== Arabidopsis thaliana OSCA3.1, Hyperosmolality-gated Ca2+ permeable channel 3.1 [Q9C8G5] ==

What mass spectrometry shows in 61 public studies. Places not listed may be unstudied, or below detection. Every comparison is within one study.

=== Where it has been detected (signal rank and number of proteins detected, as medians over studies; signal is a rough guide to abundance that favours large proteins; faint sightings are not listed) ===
  leaf epidermis (Arabidopsis thaliana with Fusarium graminearum): rank 330 of 3600 (1 study)
  leaf epidermis: rank 410 of 3700 (1 study)
  root: rank 630 of 5700 (6 studies, 190 to 840)
  seed: rank 850 of 7800 (1 study)
  rosette: rank 520 of 2700 (4 studies, 390 to 600)
  leaf trichomes: rank 320 of 940 (1 study)
  shoot: rank 830 of 4400 (5 studies, 160 to 1100)
  whole plant: rank 990 of 4600 (5 studies, 220 to 4800)
  leaf: rank 740 of 2600 (12 studies, middle half 490 to 950)
  seedling: rank 990 of 3800 (15 studies, middle half 610 to 1500)
  seedling (Arabidopsis thaliana with Actinacidiphila bryophytorum): rank 960 of 2400 (1 study)
  seedling (Arabidopsis thaliana with Actinacidiphila cocklensis): rank 1000 of 2400 (1 study)
  dry seed: rank 1300 of 2800 (1 study)

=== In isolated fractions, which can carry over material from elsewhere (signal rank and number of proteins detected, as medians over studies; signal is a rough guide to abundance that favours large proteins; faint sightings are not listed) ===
  root, plasma membrane: rank 23 of 4800 (1 study)
  leaf, Golgi apparatus: rank 26 of 730 (1 study)
  cultured cells, clathrin-coated vesicles: rank 77 of 3400 (1 study)
  inflorescence, nuclei-enriched extract: rank 120 of 3200 (1 study)
  leaf, membranes: rank 180 of 2000 (2 studies, 80 to 280)
  leaf nuclei, nuclear extract: rank 220 of 1600 (1 study)
  seed, polysomes: rank 520 of 5300 (1 study)
  shoot, thylakoids: rank 440 of 2600 (1 study)
  seed, monosomes: rank 1000 of 6300 (1 study)

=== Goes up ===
  rosette leaves of hydroponically grown Arabidopsis thaliana Col-0 plants | iron deficiency vs control | 1.6× (n=4)
  seeds of Arabidopsis thaliana accession Cvi-0 vs seeds of Arabidopsis thaliana accession Col-0 | Cvi-0 vs Col-0, imbibed seeds, monosomal fraction | 2× (n=3)
  seeds of Arabidopsis thaliana accession Cvi-0 vs seeds of Arabidopsis thaliana accession Col-0 | Cvi-0 vs Col-0, imbibed seeds, polysomal fraction | 1.9× (n=3)
  whole seedlings of Arabidopsis thaliana Col-0 grown 3 days in the dark | 48 h white light vs 0 h (etiolated) | 1.7× (n=3)
  whole seedlings of Arabidopsis thaliana Col-0 grown 3 days in the dark | 72 h white light vs 0 h (etiolated) | 1.9× (n=3)
  whole seedlings of Arabidopsis thaliana Col-0 grown 3 days in the dark | 96 h white light vs 0 h (etiolated) | 2.3× (n=3)

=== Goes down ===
  leaves of mature rosette of Arabidopsis thaliana | ciaf1-1 mutant vs wild type Col-0 | 1.4× (n=2)
  leaves of 28-day-old Arabidopsis thaliana plants | pNHP2 line vs wild type | 1.6× (n=3)
  roots of 14-day-old Arabidopsis thaliana seedlings grown on MS Gelzan plates | proUBQ10::sfGFP-MfnG (OMY-producing) vs wild type | 2× (n=3)
  seeds of Arabidopsis thaliana accession Col-0 | imbibed (48 h) vs after-ripened seeds, monosomal fraction | 2.9× (n=3)
  seeds of Arabidopsis thaliana accession Cvi-0 | imbibed (48 h) vs after-ripened seeds, monosomal fraction | 2.3× (n=3)
  seedlings of Arabidopsis thaliana Col-0 | gun1-101 clpc1 double mutant (20 days) vs wild type (11 days) | 1.6× (n=3)
  seedlings of Arabidopsis thaliana Col-0 | 150 mM NaCl for 2 days vs untreated, in Col-0 | 2× (n=3)
  6-day-old Arabidopsis thaliana Col-0 seedlings | lincomycin vs untreated, in Col-0 | 1.5× (n=3)
  whole Arabidopsis thaliana plants | var1-1 mutant vs wild type, under cold stress at 12 °C | 2.5× (n=3)
  shoots of 14-day-old Arabidopsis thaliana seedlings grown on MS Gelzan plates | proUBQ10::sfGFP-MfnG (OMY-producing) vs wild type | 1.7× (n=3)

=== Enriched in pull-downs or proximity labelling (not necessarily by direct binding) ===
  anti-GFP pull-downs from rosettes of 5-week-old Arabidopsis thaliana Col-0 plants | FER-GFP pull-down vs Lti6b-GFP pull-down, both Silwet mock treated | 2× (n=4)
  transgenic Arabidopsis thaliana seedlings expressing TurboID fusions, grown 16 days on 14N or 15N medium | BIN2-YFP-TurboID vs YFP-YFP-TurboID proximity labeling | 2.5× (n=2)
  anti-GFP pull-downs from three-week-old Arabidopsis thaliana plants | SWP73B-YFP pull-down vs YFP-only control | 2.4× (n=6)
  streptavidin pull-downs from biotin-treated rhm1-1 mutant seedlings expressing TurboID-YFP-LTI6b vs streptavidin pull-downs from biotin-treated rhm1-1 mutant seedlings without TurboID construct | TurboID-YFP-LTI6b pull-down vs untagged rhm1-1 background | 6.2× (n=3)
  streptavidin pull-downs from 7-day-old Arabidopsis thaliana seedlings expressing TurboID-Venus-ROP6 vs streptavidin pull-downs from 7-day-old Arabidopsis thaliana seedlings expressing TurboID-YFP | TurboID-ROP6 pull-down vs TurboID-YFP alone, both IAA-treated | 2.7× (n=3)
  anti-GFP pull-downs from 3-week-old Arabidopsis thaliana plants | AtMC3-GFP pull-down vs wild-type (no GFP) pull-down, both well-watered | 8.3× (n=4)
  anti-GFP pull-downs from 3-week-old Arabidopsis thaliana plants | AtMC3-GFP pull-down vs wild-type (no GFP) pull-down, both after water withdrawal for 5 days | 14× (n=4)